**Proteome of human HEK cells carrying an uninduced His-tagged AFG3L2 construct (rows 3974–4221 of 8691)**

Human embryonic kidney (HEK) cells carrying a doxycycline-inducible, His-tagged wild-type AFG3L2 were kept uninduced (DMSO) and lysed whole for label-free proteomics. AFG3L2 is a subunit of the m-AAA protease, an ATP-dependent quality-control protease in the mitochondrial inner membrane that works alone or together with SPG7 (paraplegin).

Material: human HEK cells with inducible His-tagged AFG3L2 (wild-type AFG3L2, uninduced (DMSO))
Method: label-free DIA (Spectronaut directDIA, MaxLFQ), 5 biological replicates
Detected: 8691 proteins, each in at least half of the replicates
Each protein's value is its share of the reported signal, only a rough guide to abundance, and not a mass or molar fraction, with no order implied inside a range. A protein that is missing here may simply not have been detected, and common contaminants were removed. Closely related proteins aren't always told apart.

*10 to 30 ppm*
Adrenocortical dysplasia protein homolog (ACD)
Zinc finger protein AEBP2 (AEBP2)
1-acyl-sn-glycerol-3-phosphate acyltransferase epsilon (AGPAT5)
Cytosolic carboxypeptidase 1 (AGTPBP1)
A-kinase anchor protein 13 (AKAP13)
Serine/threonine-protein phosphatase 6 regulatory ankyrin repeat subunit A (ANKRD28)
AP-4 complex subunit epsilon-1 (AP4E1)
Adenomatous polyposis coli protein (APC)
DCC-interacting protein 13-beta (APPL2)
Cotranscriptional regulator ARB2A (ARB2A)
Arfaptin-2 (ARFIP2)
Rho guanine nucleotide exchange factor 10 (ARHGEF10)
AT-rich interactive domain-containing protein 2 (ARID2)
ADP-ribosylation factor-like protein 5A (ARL5A)
Actin-related protein 2/3 complex subunit 1A (ARPC1A)
Actin-related protein 2/3 complex subunit 3 (ARPC3)
Argininosuccinate synthase (ASS1)
ATPase family AAA domain-containing protein 5 (ATAD5)
Phospholipid-transporting ATPase IF (ATP11B)
Polyamine-transporting ATPase 13A3 (ATP13A3)
Sodium/potassium-transporting ATPase subunit alpha-3 (ATP1A3)
Copper-transporting ATPase 2 (ATP7B)
ATP synthase mitochondrial F1 complex assembly factor 2 (ATPAF2)
Serine/threonine-protein kinase ATR (ATR)
Protein BANP (BANP)
Breast cancer anti-estrogen resistance protein 1 (BCAR1)
BCL-6 corepressor-like protein 1 (BCORL1)
Bisphosphoglycerate mutase (BPGM)
Fanconi anemia group J protein (BRIP1)
Uncharacterized protein C15orf39 (C15orf39)
Calcium/calmodulin-dependent protein kinase type II subunit gamma (CAMK2G)
Caskin-2 (CASKIN2)
Caspase-3 (CASP3)
Coiled-coil domain-containing protein 25 (CCDC25)
Coiled-coil domain-containing protein 85C (CCDC85C)
Coiled-coil domain-containing protein 91 (CCDC91)
Cyclin-C (CCNC)
Centriolar coiled-coil protein of 110 kDa (CCP110)
CD320 antigen (CD320)
Cell division control protein 6 homolog (CDC6)
CDK5 regulatory subunit-associated protein 2 (CDK5RAP2)
Cyclin-dependent kinase 8 (CDK8)
Chromodomain Y-like protein (CDYL)
Centromere-associated protein E (CENPE)
Centromere protein M (CENPM)
Centrosomal protein of 290 kDa (CEP290)
Centrosomal protein of 85 kDa (CEP85)
CDGSH iron-sulfur domain-containing protein 2 (CISD2)
Clathrin light chain B (CLTB)
Cochlin (COCH)
Conserved oligomeric Golgi complex subunit 7 (COG7)
COMM domain-containing protein 10 (COMMD10)
Cytochrome c oxidase subunit 6B1 (COX6B1)
CREB-regulated transcription coactivator 2 (CRTC2)
Dipeptidyl peptidase 1 (CTSC)
Cullin-5 (CUL5)
Pre-mRNA-splicing factor CWC25 homolog (CWC25)
Cytochrome P450 20A1 (CYP20A1)
DDB1- and CUL4-associated factor 8 (DCAF8)
DNA fragmentation factor subunit alpha (DFFA)
Distal membrane-arm assembly complex protein 2 (DMAC2)
DNA (cytosine-5)-methyltransferase 3A (DNMT3A)
Deoxyhypusine hydroxylase (DOHH)
Protein DPCD (DPCD)
Dipeptidyl peptidase 8 (DPP8)
tRNA-dihydrouridine(20) synthase [NAD(P)+]-like (DUS2)
Dual specificity tyrosine-phosphorylation-regulated kinase 1A (DYRK1A)
Evolutionarily conserved signaling intermediate in Toll pathway, mitochondrial (ECSIT)
EF-hand domain-containing protein D1 (EFHD1)
Elongator complex protein 5 (ELP5)
Elongator complex protein 6 (ELP6)
Epsin-1 (EPN1)
DNA excision repair protein ERCC-6 (ERCC6)
Exocyst complex component 6B (EXOC6B)
FAS-associated death domain protein (FADD)
Protein FAM204A (FAM204A)
Protein FAM91A1 (FAM91A1)
Probable fibrosin-1 (FBRS)
Acidic fibroblast growth factor intracellular-binding protein (FIBP)
FIGNL1-interacting regulator of recombination and mitosis (FIRRM)
Peptidyl-prolyl cis-trans isomerase FKBP9 (FKBP9)
FLYWCH-type zinc finger-containing protein 1 (FLYWCH1)
Forkhead box protein K2 (FOXK2)
Alpha-(1,6)-fucosyltransferase (FUT8)
Gem-associated protein 2 (GEMIN2)
Gem-associated protein 8 (GEMIN8)
Ribosome-releasing factor 2, mitochondrial (GFM2)
Gypsy retrotransposon integrase-like protein 1 (GIN1)
G kinase-anchoring protein 1 (GKAP1)
Golgi reassembly-stacking protein 2 (GORASP2)
Glycerophosphocholine phosphodiesterase GPCPD1 (GPCPD1)
G protein-regulated inducer of neurite outgrowth 1 (GPRIN1)
Growth factor receptor-bound protein 10 (GRB10)
5-taurinomethyluridine-[tRNA] synthase subunit GTPB3, mitochondrial (GTPBP3)
Translation factor GUF1, mitochondrial (GUF1)
HAUS augmin-like complex subunit 8 (HAUS8)
Probable E3 ubiquitin-protein ligase HECTD4 (HECTD4)
Probable E3 ubiquitin-protein ligase HERC4 (HERC4)
Protein HGH1 homolog (HGH1)
Huntingtin-interacting protein 1 (HIP1)
HMG domain-containing protein 4 (HMGXB4)
Heme oxygenase 1 (HMOX1)
(3R)-3-hydroxyacyl-CoA dehydrogenase (HSD17B8)
Intraflagellar transport protein 70A (IFT70A)
Insulin-like growth factor 2 mRNA-binding protein 2 (IGF2BP2)
Scaffold protein ILK (ILK)
Inositol monophosphatase 2 (IMPA2)
Type II inositol 1,4,5-trisphosphate 5-phosphatase (INPP5B)
Integrator complex subunit 12 (INTS12)
Ras GTPase-activating-like protein IQGAP3 (IQGAP3)
Integrin alpha-4 (ITGA4)
Integrin alpha-V (ITGAV)
Histone acetyltransferase KAT6A (KAT6A)
Lysine-specific demethylase 5C (KDM5C)
Kinesin-associated protein 3 (KIFAP3)
Kynurenine--oxoglutarate transaminase 1 (KYAT1)
Ragulator complex protein LAMTOR3 (LAMTOR3)
LIM domain-containing protein 1 (LIMD1)
Cell growth-regulating nucleolar protein (LYAR)
Mannosyl-oligosaccharide 1,2-alpha-mannosidase IA (MAN1A1)
Mitogen-activated protein kinase kinase kinase 3 (MAP3K3)
Mitogen-activated protein kinase 13 (MAPK13)
Acyl-coenzyme A thioesterase MBLAC2 (MBLAC2)
Protein MCM10 homolog (MCM10)
Mediator of RNA polymerase II transcription subunit 15 (MED15)
Mediator of RNA polymerase II transcription subunit 4 (MED4)
Hepatocyte growth factor receptor (MET)
Alternative protein MKKS (MKKS)
MOB kinase activator 2 (MOB2)
Mannose-P-dolichol utilization defect 1 protein (MPDU1)
Large ribosomal subunit protein uL15m (MRPL15)
Large ribosomal subunit protein mL53 (MRPL53)
Small ribosomal subunit protein bS21m (MRPS21)
Small ribosomal subunit protein mS33 (MRPS33)
Small ribosomal subunit protein mS35 (MRPS35)
Protein misato homolog 1 (MSTO1)
Mitochondrial amidoxime reducing component 2 (MTARC2)
Myb-related protein B (MYBL2)
Unconventional myosin-IXb (MYO9B)
NEDD4-binding protein 1 (N4BP1)
Acyl carrier protein, mitochondrial (NDUFAB1)
Nexilin (NEXN)
Nuclear factor 1 A-type (NFIA)
Nuclear transcription factor Y subunit gamma (NFYC)
Nurim (NRM)
Oxysterol-binding protein-related protein 2 (OSBPL2)
tRNA N6-adenosine threonylcarbamoyltransferase, mitochondrial (OSGEPL1)
Endoplasmic reticulum protein SC65 (P3H4)
Serine/threonine-protein kinase PAK 1 (PAK1)
Pantothenate kinase 2, mitochondrial (PANK2)
Poly(rC)-binding protein 3 (PCBP3)
Pre-mRNA cleavage complex 2 protein Pcf11 (PCF11)
Phosphoenolpyruvate carboxykinase [GTP], mitochondrial (PCK2)
Peroxisomal ATPase PEX1 (PEX1)
Polyhomeotic-like protein 2 (PHC2)
PH domain leucine-rich repeat-containing protein phosphatase 1 (PHLPP1)
E3 SUMO-protein ligase PIAS4 (PIAS4)
Glucosaminyl-phosphatidylinositol-acyltransferase PIGW (PIGW)
PIH1 domain-containing protein 1 (PIH1D1)
Phosphatidylinositol 3-kinase regulatory subunit alpha (PIK3R1)
Plakophilin-4 (PKP4)
Pleckstrin homology domain-containing family M member 2 (PLEKHM2)
Phosphomannomutase 1 (PMM1)
DNA-directed RNA polymerase I subunit RPA43 (POLR1F)
Protein phosphatase 1B (PPM1B)
Protein phosphatase 1H (PPM1H)
Protein phosphatase inhibitor 2 (PPP1R2)
Serine/threonine-protein phosphatase 2A 56 kDa regulatory subunit epsilon isoform (PPP2R5E)
Serine/threonine-protein phosphatase 4 regulatory subunit 1 (PPP4R1)
Protein phosphatase PTC7 homolog (PPTC7)
Polyglutamine-binding protein 1 (PQBP1)
cGMP-dependent protein kinase 1 (PRKG1)
Interferon-inducible double-stranded RNA-dependent protein kinase activator A (PRKRA)
Protein arginine N-methyltransferase 3 (PRMT3)
Pre-mRNA-processing factor 39 (PRPF39)
N-acetyltaurine hydrolase (PTER)
Prostaglandin E synthase 2 (PTGES2)
Nicotinate-nucleotide pyrophosphorylase [carboxylating] (QPRT)
R3H domain-containing protein 1 (R3HDM1)
DNA repair protein RAD51 homolog 3 (RAD51C)
Ral GTPase-activating protein subunit alpha-2 (RALGAPA2)
Retinol-binding protein 1 (RBP1)
RCC1-like G exchanging factor-like protein (RCC1L)
REST corepressor 3 (RCOR3)
Receptor expression-enhancing protein 2 (REEP2)
Receptor-interacting serine/threonine-protein kinase 2 (RIPK2)
E3 ubiquitin-protein ligase RNF113A (RNF113A)
Inactive tyrosine-protein kinase transmembrane receptor ROR1 (ROR1)
Ribosomal protein S6 kinase alpha-1 (RPS6KA1)
Lysine-specific demethylase RSBN1L (RSBN1L)
Radial spoke head 10 homolog B2 (RSPH10B2/RSPH10B)
Serine/Arginine-related protein 53 (RSRC1)
Reticulon-1 (RTN1)
Protein RUFY3 (RUFY3)
Sterile alpha motif domain-containing protein 1 (SAMD1)
SHC SH2 domain-binding protein 1 (SHCBP1)
Signal-induced proliferation-associated 1-like protein 3 (SIPA1L3)
SLAIN motif-containing protein 2 (SLAIN2)
Solute carrier family 25 member 35 (SLC25A35)
Solute carrier family 2, facilitated glucose transporter member 1 (SLC2A1)
Solute carrier family 35 member E1 (SLC35E1)
Solute carrier family 38 member 10 (SLC38A10)
Choline transporter-like protein 1 (SLC44A1)
Sodium/hydrogen exchanger 6 (SLC9A6)
SWI/SNF-related matrix-associated actin-dependent regulator of chromatin subfamily A-like protein 1 (SMARCAL1)
Guanine nucleotide exchange protein SMCR8 (SMCR8)
Telomerase-binding protein EST1A (SMG6)
Acid sphingomyelinase-like phosphodiesterase 3b (SMPDL3B)
Spermine synthase (SMS)
SNARE-associated protein Snapin (SNAPIN)
Sorting nexin-7 (SNX7)
Son of sevenless homolog 1 (SOS1)
Stromal interaction molecule 2 (STIM2)
Serine/threonine-protein kinase 11-interacting protein (STK11IP)
Serine/threonine-protein kinase 3 (STK3)
Pre-mRNA-splicing factor SYF2 (SYF2)
Transcriptional adapter 2-alpha (TADA2A)
Serine/threonine-protein kinase TAO2 (TAOK2)
Antigen peptide transporter 2 (TAP2)
Tudor domain-containing protein 7 (TDRD7)
Fructose-2,6-bisphosphatase TIGAR (TIGAR)
Transmembrane protein 131 (TMEM131)
Trinucleotide repeat-containing gene 6B protein (TNRC6B)
Target of Myb1 membrane trafficking protein (TOM1)
Torsin-1A-interacting protein 2 (TOR1AIP2)
Translationally-controlled tumor protein (TPT1)
Trafficking protein particle complex subunit 9 (TRAPPC9)
TSC22 domain family protein 4 (TSC22D4)
tRNA-splicing endonuclease subunit Sen34 (TSEN34)
Peroxisomal leader peptide-processing protease (TYSND1)
tRNA wybutosine-synthesizing protein 5 (TYW5)
Ubiquitin domain-containing protein 2 (UBTD2)
Upstream stimulatory factor 1 (USF1)
Guanine nucleotide exchange factor VAV2 (VAV2)
Vacuolar protein sorting-associated protein 16 homolog (VPS16)
Syndetin (VPS50)
Serine/threonine-protein kinase VRK3 (VRK3)
Actin nucleation-promoting factor WASL (WASL)
WW domain-binding protein 4 (WBP4)
WD repeat domain phosphoinositide-interacting protein 4 (WDR45)
WD repeat-containing protein 7 (WDR7)
Protein YIF1B (YIF1B)
Splicing factor YJU2 (YJU2)
Zinc finger E-box-binding homeobox 1 (ZEB1)
E3 ubiquitin-protein ligase ZFP91 (ZFP91)
Zinc fingers and homeoboxes protein 1 (ZHX1)
Zinc finger protein 284 (ZNF284)
Zinc finger protein 771 (ZNF771)